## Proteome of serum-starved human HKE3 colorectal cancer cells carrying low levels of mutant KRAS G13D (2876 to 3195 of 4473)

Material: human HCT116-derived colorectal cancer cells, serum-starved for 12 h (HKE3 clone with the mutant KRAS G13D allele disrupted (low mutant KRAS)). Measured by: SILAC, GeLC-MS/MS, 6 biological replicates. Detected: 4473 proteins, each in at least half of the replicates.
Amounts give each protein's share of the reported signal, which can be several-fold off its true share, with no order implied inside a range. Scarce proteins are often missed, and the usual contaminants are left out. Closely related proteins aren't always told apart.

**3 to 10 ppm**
{"gene name": "AAAS", "protein name": "Aladin"}
{"gene name": "AASDHPPT", "protein name": "L-aminoadipate-semialdehyde dehydrogenase-phosphopantetheinyl transferase"}
{"gene name": "ABCA13", "protein name": "ATP-binding cassette sub-family A member 13"}
{"gene name": "ABCC4", "protein name": "ATP-binding cassette sub-family C member 4"}
{"gene name": "ABR", "protein name": "Active breakpoint cluster region-related protein"}
{"gene name": "ABRAXAS2", "protein name": "BRISC complex subunit Abraxas 2"}
{"gene name": "ACSL1", "protein name": "Long-chain-fatty-acid--CoA ligase 1"}
{"gene name": "ACTR10", "protein name": "Actin-related protein 10"}
{"gene name": "ADGRE5", "protein name": "Adhesion G protein-coupled receptor E5"}
{"gene name": "ADGRV1", "protein name": "Adhesion G-protein coupled receptor V1"}
{"gene name": "AGPAT5", "protein name": "1-acyl-sn-glycerol-3-phosphate acyltransferase epsilon"}
{"gene name": "AK6", "protein name": "Adenylate kinase isoenzyme 6"}
{"gene name": "AKAP13", "protein name": "A-kinase anchor protein 13"}
{"gene name": "AKAP9", "protein name": "A-kinase anchor protein 9"}
{"gene name": "AKT1S1", "protein name": "Proline-rich AKT1 substrate 1"}
{"gene name": "ALDH16A1", "protein name": "Aldehyde dehydrogenase family 16 member A1"}
{"gene name": "ALDH3B1", "protein name": "Aldehyde dehydrogenase family 3 member B1"}
{"gene name": "ALDH6A1", "protein name": "Methylmalonate-semialdehyde/malonate-semialdehyde dehydrogenase [acylating], mitochondrial"}
{"gene name": "ALG5", "protein name": "Dolichyl-phosphate beta-glucosyltransferase"}
{"gene name": "ALKBH5", "protein name": "RNA demethylase ALKBH5"}
{"gene name": "ANAPC5", "protein name": "Anaphase-promoting complex subunit 5"}
{"gene name": "ANKRD17", "protein name": "Ankyrin repeat domain-containing protein 17"}
{"gene name": "ANKRD28", "protein name": "Serine/threonine-protein phosphatase 6 regulatory ankyrin repeat subunit A"}
{"gene name": "ARAP1", "protein name": "Arf-GAP with Rho-GAP domain, ANK repeat and PH domain-containing protein 1"}
{"gene name": "ARHGAP12", "protein name": "Rho GTPase-activating protein 12"}
{"gene name": "ARMC6", "protein name": "Armadillo repeat-containing protein 6"}
{"gene name": "ARMCX3", "protein name": "Armadillo repeat-containing X-linked protein 3"}
{"gene name": "ASRGL1", "protein name": "Isoaspartyl peptidase/L-asparaginase"}
{"gene name": "ATG7", "protein name": "Ubiquitin-like modifier-activating enzyme ATG7"}
{"gene name": "ATP6V1H", "protein name": "V-type proton ATPase subunit H"}
{"gene name": "AVL9", "protein name": "Late secretory pathway protein AVL9 homolog"}
{"gene name": "BABAM1", "protein name": "BRISC and BRCA1-A complex member 1"}
{"gene name": "BAG5", "protein name": "BAG family molecular chaperone regulator 5"}
{"gene name": "BCAS2", "protein name": "Pre-mRNA-splicing factor SPF27"}
{"gene name": "BCAT2", "protein name": "Branched-chain-amino-acid aminotransferase, mitochondrial"}
{"gene name": "BMS1", "protein name": "Ribosome biogenesis protein BMS1 homolog"}
{"gene name": "BNIP2", "protein name": "BCL2/adenovirus E1B 19 kDa protein-interacting protein 2"}
{"gene name": "BOD1L1", "protein name": "Biorientation of chromosomes in cell division protein 1-like 1"}
{"gene name": "BORCS7", "protein name": "BLOC-1-related complex subunit 7"}
{"gene name": "BUD31", "protein name": "Protein BUD31 homolog"}
{"gene name": "C11orf54", "protein name": "Ester hydrolase C11orf54"}
{"gene name": "C12orf57", "protein name": "Protein C10"}
{"gene name": "C8orf82", "protein name": "UPF0598 protein C8orf82"}
{"gene name": "CAMSAP1", "protein name": "Calmodulin-regulated spectrin-associated protein 1"}
{"gene name": "CASP3", "protein name": "Caspase-3"}
{"gene name": "CASP8", "protein name": "Caspase-8"}
{"gene name": "CBX5", "protein name": "Chromobox protein homolog 5"}
{"gene name": "CCDC17", "protein name": "Coiled-coil domain-containing protein 17"}
{"gene name": "CCDC43", "protein name": "Coiled-coil domain-containing protein 43"}
{"gene name": "CCDC88C", "protein name": "Protein Daple"}
{"gene name": "CCNK", "protein name": "Cyclin-K"}
{"gene name": "CDAN1", "protein name": "Codanin-1"}
{"gene name": "CDC23", "protein name": "Cell division cycle protein 23 homolog"}
{"gene name": "CDIPT", "protein name": "CDP-diacylglycerol--inositol 3-phosphatidyltransferase"}
{"gene name": "CHCHD4", "protein name": "Mitochondrial intermembrane space import and assembly protein 40"}
{"gene name": "CHMP3", "protein name": "Charged multivesicular body protein 3"}
{"gene name": "CHURC1", "protein name": "Protein Churchill"}
{"gene name": "CLASP2", "protein name": "CLIP-associating protein 2"}
{"gene name": "CLPB", "protein name": "Mitochondrial disaggregase"}
{"gene name": "CLTCL1", "protein name": "Clathrin heavy chain 2"}
{"gene name": "CLU", "protein name": "Clusterin"}
{"gene name": "CMAS", "protein name": "N-acylneuraminate cytidylyltransferase"}
{"gene name": "CNOT11", "protein name": "CCR4-NOT transcription complex subunit 11"}
{"gene name": "COA7", "protein name": "Cytochrome c oxidase assembly factor 7"}
{"gene name": "COG7", "protein name": "Conserved oligomeric Golgi complex subunit 7"}
{"gene name": "COG8", "protein name": "Conserved oligomeric Golgi complex subunit 8"}
{"gene name": "COL12A1", "protein name": "Collagen alpha-1(XII) chain"}
{"gene name": "COMMD2", "protein name": "COMM domain-containing protein 2"}
{"gene name": "COMMD3", "protein name": "COMM domain-containing protein 3"}
{"gene name": "COMMD5", "protein name": "COMM domain-containing protein 5"}
{"gene name": "CPPED1", "protein name": "Serine/threonine-protein phosphatase CPPED1"}
{"gene name": "CREBBP", "protein name": "CREB-binding protein"}
{"gene name": "CRIP2", "protein name": "Cysteine-rich protein 2"}
{"gene name": "CSPG4", "protein name": "Chondroitin sulfate proteoglycan 4"}
{"gene name": "CTSC", "protein name": "Dipeptidyl peptidase 1"}
{"gene name": "CWC27", "protein name": "Spliceosome-associated protein CWC27 homolog"}
{"gene name": "CYB5R1", "protein name": "NADH-cytochrome b5 reductase 1"}
{"gene name": "DDB2", "protein name": "DNA damage-binding protein 2"}
{"gene name": "DDX24", "protein name": "ATP-dependent RNA helicase DDX24"}
{"gene name": "DDX49", "protein name": "Probable ATP-dependent RNA helicase DDX49"}
{"gene name": "DENND10/DENND10P1", "protein name": "DENN domain-containing protein 10"}
{"gene name": "DENND4C", "protein name": "DENN domain-containing protein 4C"}
{"gene name": "DNAJC10", "protein name": "DnaJ homolog subfamily C member 10"}
{"gene name": "DNAJC17", "protein name": "DnaJ homolog subfamily C member 17"}
{"gene name": "DNAJC2", "protein name": "DnaJ homolog subfamily C member 2"}
{"gene name": "DNAJC5", "protein name": "DnaJ homolog subfamily C member 5"}
{"gene name": "DNLZ", "protein name": "DNL-type zinc finger protein"}
{"gene name": "DOCK9", "protein name": "Dedicator of cytokinesis protein 9"}
{"gene name": "DPF2", "protein name": "Zinc finger protein ubi-d4"}
{"gene name": "DPP7", "protein name": "Dipeptidyl peptidase 2"}
{"gene name": "DPYSL3", "protein name": "Dihydropyrimidinase-related protein 3"}
{"gene name": "DUSP12", "protein name": "Dual specificity protein phosphatase 12"}
{"gene name": "EARS2", "protein name": "Nondiscriminating glutamyl-tRNA synthetase EARS2, mitochondrial"}
{"gene name": "ECE1", "protein name": "Endothelin-converting enzyme 1"}
{"gene name": "ELMO3", "protein name": "Engulfment and cell motility protein 3"}
{"gene name": "ELP6", "protein name": "Elongator complex protein 6"}
{"gene name": "EPHX2", "protein name": "Bifunctional epoxide hydrolase 2"}
{"gene name": "EREG", "protein name": "Proepiregulin"}
{"gene name": "ERLEC1", "protein name": "Endoplasmic reticulum lectin 1"}
{"gene name": "ERLIN2", "protein name": "Erlin-2"}
{"gene name": "ESF1", "protein name": "ESF1 homolog"}
{"gene name": "FAM241B", "protein name": "Protein FAM241B"}
{"gene name": "FIBP", "protein name": "Acidic fibroblast growth factor intracellular-binding protein"}
{"gene name": "FOXK1", "protein name": "Forkhead box protein K1"}
{"gene name": "FRYL", "protein name": "Protein furry homolog-like"}
{"gene name": "FTO", "protein name": "Alpha-ketoglutarate-dependent dioxygenase FTO"}
{"gene name": "GABARAP/GABARAPL1", "protein name": "Gamma-aminobutyric acid receptor-associated protein"}
{"gene name": "GALM", "protein name": "Galactose mutarotase"}
{"gene name": "GAN", "protein name": "Gigaxonin"}
{"gene name": "GM2A", "protein name": "Ganglioside GM2 activator"}
{"gene name": "GOLGA1", "protein name": "Golgin subfamily A member 1"}
{"gene name": "GOPC", "protein name": "Golgi-associated PDZ and coiled-coil motif-containing protein"}
{"gene name": "GOSR1", "protein name": "Golgi SNAP receptor complex member 1"}
{"gene name": "GPC1", "protein name": "Glypican-1"}
{"gene name": "GPN1", "protein name": "GPN-loop GTPase 1"}
{"gene name": "GRIPAP1", "protein name": "GRIP1-associated protein 1"}
{"gene name": "GRK2", "protein name": "Beta-adrenergic receptor kinase 1"}
{"gene name": "GRWD1", "protein name": "Glutamate-rich WD repeat-containing protein 1"}
{"gene name": "GSK3A", "protein name": "Glycogen synthase kinase-3 alpha"}
{"gene name": "GTF3C5", "protein name": "General transcription factor 3C polypeptide 5"}
{"gene name": "GTSF1", "protein name": "Gametocyte-specific factor 1"}
{"gene name": "GVINP1", "protein name": "Interferon-induced very large GTPase 1"}
{"gene name": "GYG1", "protein name": "Glycogenin-1"}
{"gene name": "HDDC3", "protein name": "Guanosine-3',5'-bis(diphosphate) 3'-pyrophosphohydrolase MESH1"}
{"gene name": "HDHD2", "protein name": "Haloacid dehalogenase-like hydrolase domain-containing protein 2"}
{"gene name": "HMGN5", "protein name": "High mobility group nucleosome-binding domain-containing protein 5"}
{"gene name": "HNRNPH2", "protein name": "Heterogeneous nuclear ribonucleoprotein H2"}
{"gene name": "HOOK1", "protein name": "Protein Hook homolog 1"}
{"gene name": "HRAS", "protein name": "GTPase HRas"}
{"gene name": "IBTK", "protein name": "Inhibitor of Bruton tyrosine kinase"}
{"gene name": "INF2", "protein name": "Inverted formin-2"}
{"gene name": "INPP1", "protein name": "Inositol polyphosphate 1-phosphatase"}
{"gene name": "INTS13", "protein name": "Integrator complex subunit 13"}
{"gene name": "INTS2", "protein name": "Integrator complex subunit 2"}
{"gene name": "ISCA2", "protein name": "Iron-sulfur cluster assembly 2 homolog, mitochondrial"}
{"gene name": "JUND", "protein name": "Transcription factor JunD"}
{"gene name": "KIAA1671", "protein name": "Uncharacterized protein KIAA1671"}
{"gene name": "KIF13B", "protein name": "Kinesin-like protein KIF13B"}
{"gene name": "KIN", "protein name": "DNA/RNA-binding protein KIN17"}
{"gene name": "KNTC1", "protein name": "Kinetochore-associated protein 1"}
{"gene name": "KTI12", "protein name": "Protein KTI12 homolog"}
{"gene name": "L2HGDH", "protein name": "L-2-hydroxyglutarate dehydrogenase, mitochondrial"}
{"gene name": "LAMB3", "protein name": "Laminin subunit beta-3"}
{"gene name": "LARP4B", "protein name": "La-related protein 4B"}
{"gene name": "LGALSL", "protein name": "Galectin-related protein"}
{"gene name": "LSM1", "protein name": "U6 snRNA-associated Sm-like protein LSm1"}
{"gene name": "LSM14A", "protein name": "Protein LSM14 homolog A"}
{"gene name": "LYN", "protein name": "Tyrosine-protein kinase Lyn"}
{"gene name": "MBLAC2", "protein name": "Acyl-coenzyme A thioesterase MBLAC2"}
{"gene name": "MCAM", "protein name": "Cell surface glycoprotein MUC18"}
{"gene name": "MED14", "protein name": "Mediator of RNA polymerase II transcription subunit 14"}
{"gene name": "MFAP1", "protein name": "Microfibrillar-associated protein 1"}
{"gene name": "MIA2", "protein name": "Melanoma inhibitory activity protein 2"}
{"gene name": "MMAB", "protein name": "Corrinoid adenosyltransferase MMAB"}
{"gene name": "MORC3", "protein name": "MORC family CW-type zinc finger protein 3"}
{"gene name": "MPC2", "protein name": "Mitochondrial pyruvate carrier 2"}
{"gene name": "MPHOSPH6", "protein name": "M-phase phosphoprotein 6"}
{"gene name": "MPP7", "protein name": "MAGUK p55 subfamily member 7"}
{"gene name": "MRI1", "protein name": "Methylthioribose-1-phosphate isomerase"}
{"gene name": "MROH1", "protein name": "Maestro heat-like repeat-containing protein family member 1"}
{"gene name": "MRPL11", "protein name": "Large ribosomal subunit protein uL11m"}
{"gene name": "MRPL15", "protein name": "Large ribosomal subunit protein uL15m"}
{"gene name": "MRPL18", "protein name": "Large ribosomal subunit protein uL18m"}
{"gene name": "MRPL37", "protein name": "Large ribosomal subunit protein mL37"}
{"gene name": "MRPL39", "protein name": "Large ribosomal subunit protein mL39"}
{"gene name": "MRPS12", "protein name": "Small ribosomal subunit protein uS12m"}
{"gene name": "MRPS17", "protein name": "Small ribosomal subunit protein uS17m"}
{"gene name": "MRPS35", "protein name": "Small ribosomal subunit protein mS35"}
{"gene name": "MSI2", "protein name": "RNA-binding protein Musashi homolog 2"}
{"gene name": "MSRA", "protein name": "Mitochondrial peptide methionine sulfoxide reductase"}
{"gene name": "MT1X/MT2A/MT1G/…", "protein name": "Metallothionein-1X"}
{"gene name": "MTCH1", "protein name": "Mitochondrial carrier homolog 1"}
{"gene name": "MTCL3", "protein name": "Microtubule cross-linking factor 3"}
{"gene name": "MTFP1", "protein name": "Mitochondrial fission process protein 1"}
{"gene name": "MTPAP", "protein name": "Poly(A) RNA polymerase, mitochondrial"}
{"gene name": "MTX2", "protein name": "Metaxin-2"}
{"gene name": "NAT14", "protein name": "Probable N-acetyltransferase 14"}
{"gene name": "NAXD", "protein name": "ATP-dependent (S)-NAD(P)H-hydrate dehydratase"}
{"gene name": "NCDN", "protein name": "Neurochondrin"}
{"gene name": "NDUFAF3", "protein name": "NADH dehydrogenase [ubiquinone] 1 alpha subcomplex assembly factor 3"}
{"gene name": "NDUFAF4", "protein name": "NADH dehydrogenase [ubiquinone] 1 alpha subcomplex assembly factor 4"}
{"gene name": "NDUFB6", "protein name": "NADH dehydrogenase [ubiquinone] 1 beta subcomplex subunit 6"}
{"gene name": "NDUFB7", "protein name": "NADH dehydrogenase [ubiquinone] 1 beta subcomplex subunit 7"}
{"gene name": "NDUFB8", "protein name": "NADH dehydrogenase [ubiquinone] 1 beta subcomplex subunit 8, mitochondrial"}
{"gene name": "NFKB1", "protein name": "Nuclear factor NF-kappa-B p105 subunit"}
{"gene name": "NGDN", "protein name": "Neuroguidin"}
{"gene name": "NHERF2", "protein name": "Na(+)/H(+) exchange regulatory cofactor NHE-RF2"}
{"gene name": "NIPBL", "protein name": "Nipped-B-like protein"}
{"gene name": "NMRAL1", "protein name": "NmrA-like family domain-containing protein 1"}
{"gene name": "NOMO1", "protein name": "BOS complex subunit NOMO1"}
{"gene name": "NOP16", "protein name": "Nucleolar protein 16"}
{"gene name": "NOP2", "protein name": "28S rRNA (cytosine(4447)-C(5))-methyltransferase"}
{"gene name": "NRAS", "protein name": "GTPase NRas"}
{"gene name": "NRP1", "protein name": "Neuropilin-1"}
{"gene name": "NSL1", "protein name": "Kinetochore-associated protein NSL1 homolog"}
{"gene name": "NSUN4", "protein name": "5-cytosine rRNA methyltransferase NSUN4"}
{"gene name": "NUDT15", "protein name": "Nucleotide triphosphate diphosphatase NUDT15"}
{"gene name": "NUDT4", "protein name": "Diphosphoinositol polyphosphate phosphohydrolase 2"}
{"gene name": "ORMDL1/ORMDL2", "protein name": "ORM1-like protein 1"}
{"gene name": "OS9", "protein name": "Protein OS-9"}
{"gene name": "OSBPL3", "protein name": "Oxysterol-binding protein-related protein 3"}
{"gene name": "OSGEP", "protein name": "tRNA N6-adenosine threonylcarbamoyltransferase"}
{"gene name": "P3H1", "protein name": "Prolyl 3-hydroxylase 1"}
{"gene name": "PAAF1", "protein name": "Proteasomal ATPase-associated factor 1"}
{"gene name": "PCBD2", "protein name": "Pterin-4-alpha-carbinolamine dehydratase 2"}
{"gene name": "PDCD2L", "protein name": "Programmed cell death protein 2-like"}
{"gene name": "PDE6D", "protein name": "Retinal rod rhodopsin-sensitive cGMP 3',5'-cyclic phosphodiesterase subunit delta"}
{"gene name": "PEX1", "protein name": "Peroxisomal ATPase PEX1"}
{"gene name": "PGK2", "protein name": "Phosphoglycerate kinase 2"}
{"gene name": "PI4K2A", "protein name": "Phosphatidylinositol 4-kinase type 2-alpha"}
{"gene name": "PICALM", "protein name": "Phosphatidylinositol-binding clathrin assembly protein"}
{"gene name": "PIK3C2A", "protein name": "Phosphatidylinositol 4-phosphate 3-kinase C2 domain-containing subunit alpha"}
{"gene name": "PLAU", "protein name": "Urokinase-type plasminogen activator"}
{"gene name": "PNO1", "protein name": "RNA-binding protein PNO1"}
{"gene name": "POFUT1", "protein name": "GDP-fucose protein O-fucosyltransferase 1"}
{"gene name": "POLR3A", "protein name": "DNA-directed RNA polymerase III subunit RPC1"}
{"gene name": "POLR3F", "protein name": "DNA-directed RNA polymerase III subunit RPC6"}
{"gene name": "PPP2R5E", "protein name": "Serine/threonine-protein phosphatase 2A 56 kDa regulatory subunit epsilon isoform"}
{"gene name": "PPP4R1", "protein name": "Serine/threonine-protein phosphatase 4 regulatory subunit 1"}
{"gene name": "PPP6R2", "protein name": "Serine/threonine-protein phosphatase 6 regulatory subunit 2"}
{"gene name": "PRKCD", "protein name": "Protein kinase C delta type"}
{"gene name": "PRMT3", "protein name": "Protein arginine N-methyltransferase 3"}
{"gene name": "PROCR", "protein name": "Endothelial protein C receptor"}
{"gene name": "PSEN1", "protein name": "Presenilin-1"}
{"gene name": "PSMG4", "protein name": "Proteasome assembly chaperone 4"}
{"gene name": "PTP4A2", "protein name": "Protein tyrosine phosphatase type IVA 2"}
{"gene name": "RAB17", "protein name": "Ras-related protein Rab-17"}
{"gene name": "RAE1", "protein name": "mRNA export factor RAE1"}
{"gene name": "RBM10", "protein name": "RNA-binding protein 10"}
{"gene name": "RBM22", "protein name": "Pre-mRNA-splicing factor RBM22"}
{"gene name": "RBM5", "protein name": "RNA-binding protein 5"}
{"gene name": "RHOB", "protein name": "Rho-related GTP-binding protein RhoB"}
{"gene name": "RIC8A", "protein name": "Chaperone Ric-8A"}
{"gene name": "RICTOR", "protein name": "Rapamycin-insensitive companion of mTOR"}
{"gene name": "RING1", "protein name": "E3 ubiquitin-protein ligase RING1"}
{"gene name": "RNASET2", "protein name": "Ribonuclease T2"}
{"gene name": "RNF114", "protein name": "E3 ubiquitin-protein ligase RNF114"}
{"gene name": "RNF123", "protein name": "E3 ubiquitin-protein ligase RNF123"}
{"gene name": "RNPS1", "protein name": "RNA-binding protein with serine-rich domain 1"}
{"gene name": "RPAP1", "protein name": "RNA polymerase II-associated protein 1"}
{"gene name": "RPP14", "protein name": "Ribonuclease P protein subunit p14"}
{"gene name": "RPRD2", "protein name": "Regulation of nuclear pre-mRNA domain-containing protein 2"}
{"gene name": "RPS6KB1", "protein name": "Ribosomal protein S6 kinase beta-1"}
{"gene name": "RRAGC/RRAGD", "protein name": "Ras-related GTP-binding protein C"}
{"gene name": "RRM2B", "protein name": "Ribonucleoside-diphosphate reductase subunit M2 B"}
{"gene name": "RRP1", "protein name": "Ribosomal RNA processing protein 1 homolog A"}
{"gene name": "RRP1B", "protein name": "Ribosomal RNA processing protein 1 homolog B"}
{"gene name": "RTF2", "protein name": "Replication termination factor 2"}
{"gene name": "RTL8C/RTL8A", "protein name": "Retrotransposon Gag-like protein 8C"}
{"gene name": "RUFY1", "protein name": "RUN and FYVE domain-containing protein 1"}
{"gene name": "SAP18", "protein name": "Histone deacetylase complex subunit SAP18"}
{"gene name": "SCYL2", "protein name": "SCY1-like protein 2"}
{"gene name": "SDF4", "protein name": "45 kDa calcium-binding protein"}
{"gene name": "SEC11C", "protein name": "Signal peptidase complex catalytic subunit SEC11C"}
{"gene name": "SEC16A", "protein name": "Protein transport protein Sec16A"}
{"gene name": "SELENOF", "protein name": "Selenoprotein F"}
{"gene name": "SEPTIN8", "protein name": "Septin-8"}
{"gene name": "SETD3", "protein name": "Actin-histidine N-methyltransferase"}
{"gene name": "SFSWAP", "protein name": "Splicing factor, suppressor of white-apricot homolog"}
{"gene name": "SLC27A4", "protein name": "Long-chain fatty acid transport protein 4"}
{"gene name": "SLC29A1", "protein name": "Equilibrative nucleoside transporter 1"}
{"gene name": "SLC39A7", "protein name": "Zinc transporter SLC39A7"}
{"gene name": "SLIT1", "protein name": "Slit homolog 1 protein"}
{"gene name": "SMARCAD1", "protein name": "SWI/SNF-related matrix-associated actin-dependent regulator of chromatin subfamily A containing DEAD/H box 1"}
{"gene name": "SMC5", "protein name": "Structural maintenance of chromosomes protein 5"}
{"gene name": "SMIM20", "protein name": "Small integral membrane protein 20"}
{"gene name": "SMN1", "protein name": "Survival motor neuron protein"}
{"gene name": "SMPD4", "protein name": "Sphingomyelin phosphodiesterase 4"}
{"gene name": "SORL1", "protein name": "Sortilin-related receptor"}
{"gene name": "SPRY4", "protein name": "Protein sprouty homolog 4"}
{"gene name": "STK10", "protein name": "Serine/threonine-protein kinase 10"}
{"gene name": "STX4", "protein name": "Syntaxin-4"}
{"gene name": "STX5", "protein name": "Syntaxin-5"}
{"gene name": "STXBP1", "protein name": "Syntaxin-binding protein 1"}
{"gene name": "SYNE2", "protein name": "Nesprin-2"}
{"gene name": "TAF15", "protein name": "TATA-binding protein-associated factor 2N"}
{"gene name": "TAMM41", "protein name": "Phosphatidate cytidylyltransferase, mitochondrial"}
{"gene name": "TBC1D15", "protein name": "TBC1 domain family member 15"}
{"gene name": "TBC1D5", "protein name": "TBC1 domain family member 5"}
{"gene name": "TBC1D9B", "protein name": "TBC1 domain family member 9B"}
{"gene name": "TBCC", "protein name": "Tubulin-specific chaperone C"}
{"gene name": "TERF2", "protein name": "Telomeric repeat-binding factor 2"}
{"gene name": "TFCP2", "protein name": "Alpha-globin transcription factor CP2"}
{"gene name": "THADA", "protein name": "tRNA (32-2'-O)-methyltransferase regulator THADA"}
{"gene name": "TM7SF2", "protein name": "Delta(14)-sterol reductase TM7SF2"}
{"gene name": "TMED3", "protein name": "Transmembrane emp24 domain-containing protein 3"}
{"gene name": "TMEM14C", "protein name": "Transmembrane protein 14C"}
{"gene name": "TMEM38B", "protein name": "Trimeric intracellular cation channel type B"}
{"gene name": "TMEM41B", "protein name": "Transmembrane protein 41B"}
{"gene name": "TMSB4X", "protein name": "Thymosin beta-4"}
{"gene name": "TOLLIP", "protein name": "Toll-interacting protein"}
{"gene name": "TOR1A", "protein name": "Torsin-1A"}
{"gene name": "TPMT", "protein name": "Thiopurine S-methyltransferase"}
{"gene name": "TRA2A", "protein name": "Transformer-2 protein homolog alpha"}
{"gene name": "TRA2B", "protein name": "Transformer-2 protein homolog beta"}
{"gene name": "TRAPPC5", "protein name": "Trafficking protein particle complex subunit 5"}
{"gene name": "TRAPPC8", "protein name": "Trafficking protein particle complex subunit 8"}
{"gene name": "TRIM24", "protein name": "Transcription intermediary factor 1-alpha"}
{"gene name": "TRMT1L", "protein name": "tRNA (guanine(27)-N(2))-dimethyltransferase"}
{"gene name": "TRMT6", "protein name": "tRNA (adenine(58)-N(1))-methyltransferase non-catalytic subunit TRM6"}
{"gene name": "TSPAN14", "protein name": "Tetraspanin-14"}
{"gene name": "TTI1", "protein name": "TELO2-interacting protein 1 homolog"}
{"gene name": "TUBA1C", "protein name": "Tubulin alpha-1C chain"}
{"gene name": "TXN2", "protein name": "Thioredoxin, mitochondrial"}
{"gene name": "TYMS", "protein name": "Thymidylate synthase"}
{"gene name": "UBAP2", "protein name": "Ubiquitin-associated protein 2"}
{"gene name": "UBXN7", "protein name": "UBX domain-containing protein 7"}
{"gene name": "UFSP2", "protein name": "Ufm1-specific protease 2"}
{"gene name": "UNC119B", "protein name": "Protein unc-119 homolog B"}
{"gene name": "URM1", "protein name": "Ubiquitin-related modifier 1"}
{"gene name": "UTP18", "protein name": "U3 small nucleolar RNA-associated protein 18 homolog"}
{"gene name": "VANGL1", "protein name": "Vang-like protein 1"}
{"gene name": "VAV2", "protein name": "Guanine nucleotide exchange factor VAV2"}
{"gene name": "WAC", "protein name": "WW domain-containing adapter protein with coiled-coil"}
{"gene name": "WDR45B", "protein name": "WD repeat domain phosphoinositide-interacting protein 3"}
{"gene name": "WDR73", "protein name": "Integrator complex assembly factor WDR73"}
{"gene name": "WFS1", "protein name": "Wolframin"}
{"gene name": "XIRP2", "protein name": "Xin actin-binding repeat-containing protein 2"}
{"gene name": "YPEL5", "protein name": "Protein yippee-like 5"}
{"gene name": "ZC3H18", "protein name": "Zinc finger CCCH domain-containing protein 18"}